**Znf532 – Zinc finger protein 532, Mus musculus**

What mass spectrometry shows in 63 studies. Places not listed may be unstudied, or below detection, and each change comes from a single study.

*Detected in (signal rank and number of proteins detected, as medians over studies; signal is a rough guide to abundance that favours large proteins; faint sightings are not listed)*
* retina: rank 1400 of 6500 (4 studies, 680 to 3600)
* embryo head: rank 1500 of 7400 (1 study)
* cortical neurons: rank 1900 of 5500 (4 studies, 1600 to 2200)
* cortical neurons (Mus musculus with West Nile virus): rank 1900 of 4800 (1 study)
* spinal cord stem cell cultures: rank 2200 of 4900 (1 study)
* forebrain excitatory neurons: rank 2300 of 4700 (1 study)
* embryonic stem cells: rank 2500 of 5500 (12 studies, middle half 2100 to 3000)
* skin fibroblasts: rank 2500 of 5400 (1 study)
* microglia: rank 3200 of 8000 (2 studies)
* neural retina: rank 2700 of 5300 (1 study)
* retinal progenitor cells: rank 2700 of 4700 (1 study)
* embryo: rank 3200 of 5700 (1 study)
* head: rank 3300 of 5800 (1 study)
* MH22a cells: rank 3500 of 6300 (1 study)
* gastruloids: rank 3600 of 5500 (1 study)
* striatum: rank 4500 of 8800 (1 study)
* brain: rank 5100 of 9400 (3 studies, 3000 to 5100)
* E0771 cells: rank 4200 of 6000 (1 study)
* embryonic fibroblasts: rank 5100 of 9000 (1 study)
* cerebral cortex: rank 4800 of 7800 (2 studies, 4400 to 5200)
* hippocampus: rank 4500 of 6600 (1 study)
* primary neurons: rank 6300 of 9200 (1 study)
* glomeruli: rank 6800 of 9700 (1 study)
* liver: rank 7200 of 11000 (1 study)
* kidney: rank 7200 of 11000 (1 study)

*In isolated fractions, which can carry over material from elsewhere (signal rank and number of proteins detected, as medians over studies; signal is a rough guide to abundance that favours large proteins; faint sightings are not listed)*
* embryonic stem cells, mitotic chromosomes: rank 630 of 3100 (1 study)
* embryonic stem cells, chromatin: rank 770 of 3200 (1 study)
* early differentiated embryonic stem cells, chromatin: rank 1200 of 4200 (1 study)
* embryonic stem cells, nucleus: rank 1600 of 6700 (1 study)

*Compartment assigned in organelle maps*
* nucleus, non-chromatin: E14TG2a cells
* nucleus, including nuclear pore complex: cortical neurons

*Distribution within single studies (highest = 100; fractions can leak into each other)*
* fractions of neural stem cells: nucleus 100, whole 26, cytosol 8

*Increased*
* 24 h of epiblast-like cell induction vs untreated [mouse embryonic stem cells (E14TG2a) differentiated towards epiblast-like cells]: 3.1× (n=4)
* 48 h of epiblast-like cell induction vs untreated [mouse embryonic stem cells (E14TG2a) differentiated towards epiblast-like cells]: 3.4× (n=4)
* 72 h of epiblast-like cell induction vs untreated [mouse embryonic stem cells (E14TG2a) differentiated towards epiblast-like cells]: 2.8× (n=4)
* serum/LIF steady state vs 2iL ground state [mouse E14Tg2a embryonic stem cells]: 2.4× (n=3)
* epiblast-like stem cells (72 h) vs 2iL ground state [mouse E14Tg2a embryonic stem cells]: 2.1× (n=3)
* 2iL to serum/LIF for 1 day vs 2iL [mouse E14Tg2a embryonic stem cells]: 2.5× (n=3)
* 2iL to serum/LIF for 3 days vs 2iL [mouse E14Tg2a embryonic stem cells]: 2.3× (n=3)
* 2iL to serum/LIF for 7 days vs 2iL [mouse E14Tg2a embryonic stem cells]: 2.5× (n=3)
* XO vs XX wild type [female 1.8 XX mouse embryonic stem cells]: 1.7× (n=6)

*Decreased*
* day 3 vs day 0 of reprogramming, CYLD-deficient [mouse embryonic fibroblasts and early iPSC colonies during reprogramming with Yamanaka factors]: 2× (n=3)
* 2i + LIF medium vs serum + LIF medium [chromatin purified by SPACE from 46C mouse embryonic stem cells]: 2.8× (n=2)
* 2i + LIF medium vs serum + LIF medium [46C mouse embryonic stem cells]: 1.9× (n=2)

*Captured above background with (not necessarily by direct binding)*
* β23-mCherry pull-down vs mCherry alone [anti-mCherry immunoprecipitates from lentivirally transduced primary cortical neurons of mouse embryos cultured in vitro]: quantified only in β23 bait (n=4)
* Mta2-GFP pull-down vs untagged control pull-down [anti-GFP pull-downs from nuclear extracts of mouse E14 embryonic stem cells]: quantified only in Mta2 bait (n=3, technical repeats)
* Mta3-FLAG pull-down vs untagged control pull-down [anti-FLAG pull-downs from nuclear extracts of mouse E14 embryonic stem cells]: quantified only in Mta3 bait (n=3, technical repeats)
* Mta3-FLAG pull-down vs untagged control pull-down, both after Mbd3 deletion [anti-FLAG pull-downs from nuclear extracts of mouse E14 embryonic stem cells]: quantified only in Mta3 bait Mbd3 deleted (n=3, technical repeats)
* TAF3 reader-BASU pull-down vs nuclear BASU alone [streptavidin pull-downs of nuclear lysates from mouse embryonic stem cells expressing BASU-tagged constructs]: 2.3× (n=4)
* emGFP-RBM15 pull-down (doxycycline-induced) vs uninduced control pull-down [anti-GFP pull-downs from nuclear extracts of mouse embryonic stem cells carrying inducible emGFP-RBM15]: 18× (n=2)
* full-length ZFP57-TurboID pull-down vs TurboID alone [streptavidin pull-downs of biotinylated proteins from nuclei of mouse embryonic stem cells]: 3.8× (n=4)
* biotin-MBD2a pull-down vs control pull-down [streptavidin pull-downs from nuclear extracts of mouse embryonic stem cells]: 14× (n=3)
* BRD2 (anti-mAID) pull-down vs IgG control [anti-mAID pull-downs from nuclear extracts of mouse embryonic stem cells with endogenous BRD2-mAID-V5]: quantified only in BRD2 pull-down (n=3)
* MBD3-3xFLAG pull-down vs untagged control pull-down [anti-FLAG pull-downs from nuclear extract of mouse epiblast stem cells]: quantified only in MBD3-FLAG (n=3)
* BIN1 isoform 1-TurboID vs cytosolic TurboID proximity labeling [streptavidin pull-downs of TurboID-biotinylated proteins from mouse N2a neuroblastoma cells stably expressing TurboID, labelled with 50 µM biotin for 30 min]: 2.2× (n=3)

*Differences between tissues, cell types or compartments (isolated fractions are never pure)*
* nucleus vs whole cell input [mouse neural stem cells]: 3.9× higher (n=4)
* nucleus vs cytosol [mouse neural stem cells]: 12× higher (n=4)

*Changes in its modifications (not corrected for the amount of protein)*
* S1033 phosphorylation (Q6NXK2): TrkC D240A;D242A knock-in vs wild type [hippocampus of 4-week-old mice]: 1.4× lower (n=4)
* S293 phosphorylation (Q6NXK2): 1-NM-PP1 vs DMSO pretreatment, both with 4OHT induction [Erk1-knockout, Erk2-null mouse embryonic stem cells expressing analogue-sensitive Erk2 Q103A and inducible cRAF-ErT2]: 1.4× higher (n=3)
* S293 and/or S297 phosphorylation (Q6NXK2): insulin stimulation vs no insulin, both untreated [3T3-L1 adipocytes differentiated in culture from fibroblasts]: 1.8× lower (n=4)
* S293 and/or S297 phosphorylation (Q6NXK2): insulin (100 nM, 10 min) vs no insulin, in MPQ-treated cells [mouse 3T3-L1 adipocytes differentiated in culture]: 1.5× lower (n=4)
* S297 phosphorylation (Q6NXK2): HBSS starvation (1 h) vs fed DMEM, in ULK1-re-expressing cells [ULK1/ULK2 double knockout mouse embryonic fibroblasts]: 1.8× lower (n=5)
* S297 phosphorylation (Q6NXK2): 1-NM-PP1 vs DMSO pretreatment, both with 4OHT induction [Erk1-knockout, Erk2-null mouse embryonic stem cells expressing analogue-sensitive Erk2 Q103A and inducible cRAF-ErT2]: 1.4× higher (n=3)
* S313 phosphorylation (Q6NXK2): TNF vs untreated, both insulin-stimulated [mouse 3T3-L1 adipocytes differentiated in culture]: 1.6× higher (n=4)